Title: Anopheles gambiae RpS26 (Small ribosomal subunit protein eS26)

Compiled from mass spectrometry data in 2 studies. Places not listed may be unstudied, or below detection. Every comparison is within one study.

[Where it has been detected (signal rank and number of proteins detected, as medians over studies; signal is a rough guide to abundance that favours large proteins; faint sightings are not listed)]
salivary gland | no. 43 of 2600 (1 study)
salivary gland (Anopheles gambiae with Plasmodium berghei) | no. 50 of 3000 (1 study)
Ag55 cells (Anopheles gambiae with Autographa californica multiple nucleopolyhedrovirus) | no. 370 of 1300 (1 study)